# fibA (Matrix-associated zinc metalloprotease FibA) in Myxococcus xanthus [Q1CZD2]

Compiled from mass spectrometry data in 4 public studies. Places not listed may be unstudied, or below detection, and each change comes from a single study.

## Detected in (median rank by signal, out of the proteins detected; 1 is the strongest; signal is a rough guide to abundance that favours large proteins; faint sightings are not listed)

cultured cells; #100 of 3500 (4 studies, 16 to 210)

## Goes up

mitomycin C (5 h) vs untreated, in exponentially growing suspension cultures of Myxococcus xanthus DK1622 in CTT medium: 1.9x (n=4)

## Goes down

ddiA deletion vs wild type, in exponentially growing suspension cultures of Myxococcus xanthus DK1622 in CTT medium: 2.1x (n=4)
ddiA deletion vs wild type, both treated with mitomycin C for 5 h, in exponentially growing suspension cultures of Myxococcus xanthus DK1622 in CTT medium: 3.2x (n=4)